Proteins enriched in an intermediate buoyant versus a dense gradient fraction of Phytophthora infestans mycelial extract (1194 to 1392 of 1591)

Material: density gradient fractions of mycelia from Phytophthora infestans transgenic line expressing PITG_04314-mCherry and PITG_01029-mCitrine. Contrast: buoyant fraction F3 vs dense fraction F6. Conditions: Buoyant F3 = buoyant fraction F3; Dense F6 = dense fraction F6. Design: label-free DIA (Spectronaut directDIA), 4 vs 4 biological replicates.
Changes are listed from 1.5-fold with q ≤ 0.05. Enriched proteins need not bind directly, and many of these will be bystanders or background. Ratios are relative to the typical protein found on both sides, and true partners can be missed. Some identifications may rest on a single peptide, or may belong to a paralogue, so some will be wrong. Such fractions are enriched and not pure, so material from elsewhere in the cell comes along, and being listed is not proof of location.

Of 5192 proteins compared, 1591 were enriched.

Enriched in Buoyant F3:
PITG_08704 (fatty acid desaturase, putative); 5.9-fold, 4/4 agree
PITG_08396 (conserved hypothetical protein); 5.8-fold, 3/3 agree
PITG_11656 (long-chain-fatty-acid-CoA ligase, putative); 5.8-fold, 4/4 agree
PITG_08070 (Crinkler (CRN) family protein); 5.8-fold, 3/3 agree
PITG_07707 (conserved hypothetical protein); 5.8-fold, 4/4 agree
PITG_05156 (secretory protein OPEL); 5.8-fold, 4/4 agree
PITG_08059 (conserved hypothetical protein); 5.8-fold, 4/4 agree
PITG_18185 (phospholipase D, Pi-sPLD-like-1); 5.8-fold, 4/4 agree
PITG_18951 (carbohydrate-binding protein, putative); 5.8-fold, 4/4 agree
PITG_20347 (Drug/Metabolite Transporter (DMT) Superfamily); 5.8-fold, 4/4 agree
PITG_21146 (conserved hypothetical protein); 5.8-fold, 4/4 agree
PITG_06692 (serine protease family S09X, putative); 5.8-fold, 4/4 agree
PITG_05578 (catalase-peroxidase, putative); 5.8-fold, 4/4 agree
PITG_10543 (conserved hypothetical protein); 5.8-fold, 4/4 agree
transcript=PITG_01029-mCitrine; 5.7-fold, 4/4 agree
PITG_18129 (cyclin-Y-like protein); 5.7-fold, 4/4 agree
PITG_11712 (neutral alpha-glucosidase, putative); 5.7-fold, 4/4 agree
PITG_14574 (conserved hypothetical protein); 5.7-fold, 4/4 agree
PITG_08111 (oxidoreductase htatip2-like protein); 5.7-fold, 4/4 agree
PITG_06679 (casein kinase II subunit beta); 5.7-fold, 3/3 agree
PITG_06876 (putative dolichyl-phosphate beta-glucosyltransferase); 5.7-fold, 4/4 agree
PITG_18354 (succinate dehydrogenase flavoprotein subunit, mitochondrial precursor); 5.7-fold, 4/4 agree
PITG_08364 (conserved hypothetical protein); 5.7-fold, 4/4 agree
PITG_04831 (regulator of chromosome condensation (RCC1)-like protein); 5.7-fold, 4/4 agree
PITG_13334 (conserved hypothetical protein); 5.6-fold, 3/3 agree
PITG_11789 (conserved hypothetical protein); 5.6-fold, 4/4 agree
PITG_07424 (cytochrome P450, putative); 5.6-fold, 4/4 agree
PITG_03044 (autophagy-related protein, putative); 5.6-fold, 4/4 agree
PITG_05303 (conserved hypothetical protein); 5.6-fold, 4/4 agree
PITG_17316 (secreted RxLR effector peptide protein, putative); 5.6-fold, 4/4 agree
PITG_12905 (transmembrane protein, putative); 5.5-fold, 4/4 agree
PITG_11525 (serine protease family S10, putative); 5.5-fold, 4/4 agree
PITG_06912 (Amino Acid/Auxin Permease (AAAP) Family); 5.5-fold, 4/4 agree
PITG_01313 (conserved hypothetical protein); 5.5-fold, 4/4 agree
PITG_17263 (regulator of microtubule dynamics protein, putative); 5.4-fold, 4/4 agree
PITG_07032 (conserved hypothetical protein); 5.4-fold, 4/4 agree
PITG_07972 (conserved hypothetical protein); 5.4-fold, 4/4 agree
PITG_18458 (conserved hypothetical protein); 5.4-fold, 4/4 agree
PITG_07035 (CDK5 regulatory subunit-associated protein 1); 5.4-fold, 4/4 agree
PITG_01315 (conserved hypothetical protein); 5.4-fold, 4/4 agree
PITG_14230 (calcium-transporting ATPase sarcoplasmic/endoplasmic reticulum type, putative); 5.4-fold, 3/3 agree
PITG_01966 (conserved hypothetical protein); 5.4-fold, 4/4 agree
PITG_22301 (conserved hypothetical protein); 5.4-fold, 3/3 agree
PITG_15889 (serine protease family S54, putative); 5.4-fold, 4/4 agree
PITG_18717 (H/ACA ribonucleoprotein complex subunit 3); 5.4-fold, 4/4 agree
PITG_19160 (conserved hypothetical protein); 5.4-fold, 4/4 agree
PITG_15778 (diphosphomevalonate decarboxylase); 5.4-fold, 4/4 agree
PITG_20388 (conserved hypothetical protein); 5.3-fold, 4/4 agree
PITG_02075 (1-acyl-sn-glycerol-3-phosphate acyltransferase, putative); 5.3-fold, 4/4 agree
PITG_09445 (conserved hypothetical protein); 5.3-fold, 4/4 agree
PITG_19107 (conserved hypothetical protein); 5.3-fold, 3/3 agree
PITG_01715 (conserved hypothetical protein); 5.3-fold, 4/4 agree
PITG_06322 (myosin-like protein); 5.3-fold, 4/4 agree
PITG_07833 (hypothetical protein); 5.3-fold, 4/4 agree
PITG_10148 (conserved hypothetical protein); 5.2-fold, 4/4 agree
PITG_06001 (ATP-binding Cassette (ABC) superfamily); 5.2-fold, 4/4 agree
PITG_13007 (conserved hypothetical protein); 5.2-fold, 4/4 agree
PITG_08831 (ribonuclease 3, putative); 5.2-fold, 4/4 agree
PITG_02529 (protein kinase, putative); 5.2-fold, 4/4 agree
PITG_01957 (serine/threonine-protein phosphatase 2B catalytic subunit, putative); 5.2-fold, 4/4 agree
PITG_07278 (protein kinase, putative); 5.2-fold, 4/4 agree
PITG_12913 (conserved hypothetical protein); 5.2-fold, 4/4 agree
PITG_05551 (ribose-phosphate pyrophosphokinase, putative); 5.2-fold, 4/4 agree
PITG_03144 (conserved hypothetical protein); 5.2-fold, 4/4 agree
PITG_11463 (carbohydrate-binding protein, putative); 5.2-fold, 3/3 agree
PITG_10451 (conserved hypothetical protein); 5.2-fold, 4/4 agree
PITG_03927 (conserved hypothetical protein); 5.2-fold, 4/4 agree
PITG_02447 (conserved hypothetical protein); 5.1-fold, 4/4 agree
PITG_09610 (U6 snRNA-associated Sm-like protein); 5.1-fold, 4/4 agree
PITG_10399 (glycoside hydrolase, putative); 5.1-fold, 4/4 agree
PITG_07409 (conserved hypothetical protein); 5.1-fold, 4/4 agree
PITG_00058 (protease inhibitor EpiC4); 5-fold, 4/4 agree
PITG_03783 (Mitochondrial Protein Translocase (MPT) Family); 5-fold, 4/4 agree
PITG_14565 (conserved hypothetical protein); 5-fold, 3/3 agree
PITG_03067 (adenylate kinase); 5-fold, 4/4 agree
PITG_19268 (conserved hypothetical protein); 5-fold, 4/4 agree
PITG_18279 (conserved hypothetical protein); 5-fold, 4/4 agree
PITG_12811 (conserved hypothetical protein); 5-fold, 4/4 agree
PITG_02769 (conserved hypothetical protein); 5-fold, 4/4 agree
PITG_11350 (PexRD2 family secreted RxLR effector peptide, putative); 5-fold, 4/4 agree
PITG_15817 (calpain-like protein); 5-fold, 4/4 agree
PITG_01849 (dual specificity phosphatase, putative); 5-fold, 4/4 agree
PITG_17637 (Type II (General) Secretory Pathway (IISP) Family); 4.9-fold, 4/4 agree
PITG_11205 (Rab2 family GTPase, putative); 4.9-fold, 4/4 agree
PITG_19023 (NADH-cytochrome b5 reductase, putative); 4.9-fold, 4/4 agree
PITG_00352 (pyruvate dehydrogenase kinase-like protein); 4.9-fold, 4/4 agree
PITG_07068 (conserved hypothetical protein); 4.9-fold, 4/4 agree
PITG_09315 (conserved hypothetical protein); 4.8-fold, 4/4 agree
PITG_13387 (conserved hypothetical protein); 4.8-fold, 4/4 agree
PITG_15884 (guanylate-binding protein, putative); 4.8-fold, 4/4 agree
PITG_10160 (NADPH-cytochrome P450 reductase, putative); 4.8-fold, 4/4 agree
PITG_12106 (CDP-alcohol phosphatidyltransferase, putative); 4.8-fold, 3/3 agree
PITG_05498 (heat shock protein 90, putative); 4.8-fold, 4/4 agree
PITG_00049 (conserved hypothetical protein); 4.8-fold, 4/4 agree
PITG_03407 (conserved hypothetical protein); 4.8-fold, 4/4 agree
PITG_07638 (phospholipase A2, putative); 4.8-fold, 4/4 agree
PITG_09863 (septum site-determining protein minD); 4.8-fold, 4/4 agree
PITG_16760 (elongation of very long chain fatty acids protein, putative); 4.7-fold, 4/4 agree
PITG_06142 (copine-like protein); 4.7-fold, 4/4 agree
PITG_06817 (inactive ubiquitin carboxyl-terminal hydrolase, putative); 4.7-fold, 4/4 agree
PITG_21397 (ribose-phosphate pyrophosphokinase, putative); 4.7-fold, 4/4 agree
PITG_14903 (conserved hypothetical protein); 4.7-fold, 4/4 agree
PITG_14593 (conserved hypothetical protein); 4.6-fold, 4/4 agree
PITG_15398 (conserved hypothetical protein); 4.6-fold, 4/4 agree
PITG_12995 (conserved hypothetical protein); 4.6-fold, 4/4 agree
PITG_12912 (phosphatidylinositol transfer protein beta isoform); 4.6-fold, 4/4 agree
PITG_02683 (calcineurin-like phosphoesterase, putative); 4.6-fold, 4/4 agree
PITG_17489 (conserved hypothetical protein); 4.6-fold, 4/4 agree
PITG_16740 (conserved hypothetical protein); 4.6-fold, 4/4 agree
PITG_06976 (conserved hypothetical protein); 4.6-fold, 4/4 agree
PITG_04427 (conserved hypothetical protein); 4.5-fold, 4/4 agree
PITG_12881 (dolichyl-diphosphooligosaccharide-protein glycosyltransferase subunit, putative); 4.5-fold, 4/4 agree
PITG_11857 (C2 domain-containing protein, putative); 4.5-fold, 4/4 agree
PITG_13546 (sphingosine kinase, putative); 4.5-fold, 4/4 agree
PITG_00089 (GTP-binding protein SAR1); 4.5-fold, 4/4 agree
PITG_14181 (long-chain fatty acid transporter, putative); 4.5-fold, 4/4 agree
PITG_05559 (conserved hypothetical protein); 4.5-fold, 4/4 agree
PITG_22661 (Nitric oxide dioxygenase (Pi-NOD1)); 4.5-fold, 4/4 agree
PITG_22719 (phosphatidylinositol kinase (PIK-G2)); 4.5-fold, 4/4 agree
PITG_13239 (Mitochondrial Carrier (MC) Family); 4.5-fold, 4/4 agree
PITG_04288 (conserved hypothetical protein); 4.4-fold, 3/3 agree
PITG_19096 (phospho-2-dehydro-3-deoxyheptonate aldolase); 4.4-fold, 4/4 agree
PITG_12099 (serine protease family S09A, putative); 4.4-fold, 4/4 agree
PITG_07104 (ADP-ribosylation factor GTPase-activating protein, putative); 4.4-fold, 4/4 agree
PITG_13686 (Sulfate Permease (SulP) Family); 4.4-fold, 4/4 agree
PITG_07210 (protein kinase); 4.4-fold, 4/4 agree
PITG_14724 (hypothetical protein); 4.4-fold, 4/4 agree
PITG_11426 (conserved hypothetical protein); 4.4-fold, 4/4 agree
PITG_05674 (peroxisome assembly protein, putative); 4.4-fold, 4/4 agree
PITG_14943 (conserved hypothetical protein); 4.4-fold, 4/4 agree
PITG_20319 (glycoside hydrolase, putative); 4.4-fold, 4/4 agree
PITG_03136 (glycoside hydrolase, putative); 4.4-fold, 4/4 agree
PITG_02698 (conserved hypothetical protein); 4.3-fold, 4/4 agree
PITG_11460 (conserved hypothetical protein); 4.3-fold, 4/4 agree
PITG_08570 (serine protease family S28, putative); 4.3-fold, 4/4 agree
PITG_17349 (conserved hypothetical protein); 4.3-fold, 4/4 agree
PITG_03827 (conserved hypothetical protein); 4.3-fold, 4/4 agree
PITG_03842 (conserved hypothetical protein); 4.3-fold, 4/4 agree
PITG_08461 (conserved hypothetical protein); 4.3-fold, 4/4 agree
PITG_01551 (conserved hypothetical protein); 4.3-fold, 4/4 agree
PITG_00490 (protein phosphatase 2C, putative); 4.3-fold, 4/4 agree
PITG_17461 (Rab11 family GTPase, putative); 4.3-fold, 4/4 agree
PITG_09587 (mannose-P-dolichol utilization defect 1 protein); 4.2-fold, 4/4 agree
PITG_15045 (trans-2-enoyl-CoA reductase, putative); 4.2-fold, 4/4 agree
PITG_09723 (conserved hypothetical protein); 4.2-fold, 4/4 agree
PITG_02349 (conserved hypothetical protein); 4.2-fold, 4/4 agree
PITG_07171 (calcineurin-like phosphoesterase, putative); 4.2-fold, 4/4 agree
PITG_20200 (vacuolar protein sorting-associated protein, putative); 4.2-fold, 4/4 agree
PITG_10140 (Mitochondrial Carrier (MC) Family); 4.1-fold, 4/4 agree
PITG_12141 (H - or Na -translocating F-type, V-type and A-type ATPase (F-ATPase) Superfamily); 4.1-fold, 4/4 agree
PITG_00166 (phosphoserine phosphatase); 4.1-fold, 4/4 agree
PITG_02039 (EF-1 guanine nucleotide exchange domain-containing protein, putative); 4.1-fold, 4/4 agree
PITG_20055 (ATP-binding Cassette (ABC) Superfamily); 4.1-fold, 4/4 agree
PITG_01798 (conserved hypothetical protein); 4-fold, 4/4 agree
PITG_03404 (conserved hypothetical protein); 4-fold, 4/4 agree
PITG_03244 (conserved hypothetical protein); 4-fold, 4/4 agree
PITG_09367 (sterol 3-beta-glucosyltransferase, putative); 4-fold, 4/4 agree
PITG_01683 (conserved hypothetical protein); 4-fold, 4/4 agree
PITG_02975 (conserved hypothetical protein); 4-fold, 4/4 agree
PITG_09732 (secreted RxLR effector peptide protein, putative); 4-fold, 4/4 agree
PITG_16226 (conserved hypothetical protein); 4-fold, 4/4 agree
PITG_09751 (GPI mannosyltransferase 4, putative); 4-fold, 4/4 agree
PITG_18000 (conserved hypothetical protein); 4-fold, 3/3 agree
PITG_19164 (Mitochondrial Protein Translocase (MPT) Family); 4-fold, 4/4 agree
PITG_08056 (carbohydrate esterase, putative); 3.9-fold, 4/4 agree
PITG_07411 (conserved hypothetical protein); 3.9-fold, 4/4 agree
PITG_18656 (conserved hypothetical protein); 3.9-fold, 4/4 agree
PITG_21607 (serine protease family S10, putative); 3.9-fold, 4/4 agree
PITG_16956 (transglutaminase elicitor, putative); 3.9-fold, 4/4 agree
PITG_02797 (ribosomal RNA large subunit methyltransferase N, putative); 3.9-fold, 4/4 agree
PITG_08082 (cytochrome b5); 3.9-fold, 4/4 agree
PITG_10265 (conserved hypothetical protein); 3.9-fold, 3/3 agree
PITG_08328 (ubiquitin-conjugating enzyme E2, putative); 3.9-fold, 4/4 agree
PITG_16791 (conserved hypothetical protein); 3.9-fold, 3/3 agree
PITG_09378 (conserved hypothetical protein); 3.9-fold, 4/4 agree
PITG_15873 (NADH-cytochrome b5 reductase); 3.9-fold, 4/4 agree
PITG_11229 (aldehyde dehydrogenase, putative); 3.9-fold, 4/4 agree
PITG_01102 (conserved hypothetical protein); 3.9-fold, 3/3 agree
PITG_02498 (iron sulfur cluster assembly protein 1, mitochondrial precursor); 3.9-fold, 4/4 agree
PITG_19737 (3-mercaptopyruvate sulfurtransferase, putative); 3.9-fold, 4/4 agree
PITG_16500 (cytochrome P450, putative); 3.9-fold, 4/4 agree
PITG_05764 (conserved hypothetical protein); 3.9-fold, 3/3 agree
PITG_05446 (pyridoxal-dependent decarboxylase, putative); 3.9-fold, 4/4 agree
PITG_07201 (UDP-glucose:glycoprotein glucosyltransferase, putative); 3.8-fold, 4/4 agree
PITG_20374 (conserved hypothetical protein); 3.8-fold, 4/4 agree
PITG_21182 (apoptosis-inducing factor 1, putative); 3.8-fold, 4/4 agree
PITG_18735 (vacuolar protein sorting-associated protein, putative); 3.8-fold, 4/4 agree
PITG_18317 (phospholipid hydroperoxide glutathione peroxidase, putative); 3.7-fold, 4/4 agree
transcript=PITG_04314-mCherry; 3.7-fold, 4/4 agree
PITG_12996 (conserved hypothetical protein); 3.7-fold, 3/3 agree
PITG_03146 (conserved hypothetical protein); 3.7-fold, 4/4 agree
PITG_09285 (conserved hypothetical protein); 3.7-fold, 4/4 agree
PITG_20206 (ADP-ribosylation factor family); 3.7-fold, 4/4 agree
PITG_12670 (conserved hypothetical protein); 3.7-fold, 4/4 agree
PITG_17507 (glucosylceramidase, putative); 3.7-fold, 4/4 agree
PITG_10298 (conserved hypothetical protein); 3.7-fold, 3/3 agree
PITG_10794 (conserved oligomeric Golgi complex subunit 6, putative); 3.7-fold, 4/4 agree
PITG_01775 (protein phosphatase 2C, putative); 3.7-fold, 4/4 agree
PITG_16024 (riboflavin synthase subunit alpha, putative); 3.7-fold, 4/4 agree